# Polar metabolite changes in wild-type mouse CD4+ T cells under Th17-polarizing versus non-polarizing conditions

Naive CD4+ T cells from wild-type C57BL/6 mice were activated for three days with plate-bound anti-CD3 and anti-CD28. One set received IL-6 and TGF-β1, the classic cocktail for inducing Th17 differentiation, and the comparison set received no added cytokines (Th0). Polar metabolites were measured by HILIC mass spectrometry in negative ion mode.

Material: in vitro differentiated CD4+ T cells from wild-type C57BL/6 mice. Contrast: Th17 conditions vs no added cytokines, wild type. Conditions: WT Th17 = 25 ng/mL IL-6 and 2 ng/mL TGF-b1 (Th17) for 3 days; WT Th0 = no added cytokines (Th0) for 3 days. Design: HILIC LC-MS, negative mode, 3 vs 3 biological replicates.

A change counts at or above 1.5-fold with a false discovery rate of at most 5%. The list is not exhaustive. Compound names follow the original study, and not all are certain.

Of 54 compounds compared, 10 were higher and 8 lower in “WT Th17” than in “WT Th0”.

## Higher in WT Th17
Pentose phosphate: 11×, 3/3 agree; Uridine: 9.2×, 3/3 agree; Uracil: 8.1×, 3/3 agree; Cytidine: 6.5×, 3/3 agree; Glutathione disulfide: 3.5×, 3/3 agree; Hexose bisphosphate: 3.4×, 3/3 agree; N-Acetylglutamic acid: 1.8×, 3/3 agree; CMP: 1.7×, 3/3 agree; UMP: 1.6×, 3/3 agree; Erythronic acid or Threonic acid: 1.5×, 3/3 agree.

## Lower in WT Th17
ATP: 4.9×, 3/3 agree; Ribitol: 2.6×, 3/3 agree; ADP: 2.2×, 3/3 agree; Adenine: 2×, 3/3 agree; Sorbitol: 1.7×, 3/3 agree; Fumaric acid or Maleic acid: 1.7×, 3/3 agree; Malic acid: 1.7×, 3/3 agree; Xanthine: 1.6×, 3/3 agree.

Under Th17 conditions, pyrimidine nucleosides (uridine, cytidine), the base uracil and pentose phosphate rise several-fold, while ATP, ADP and adenine fall. Malate and fumarate are also lower. This points to a shift in nucleotide turnover and energy metabolism with polarization.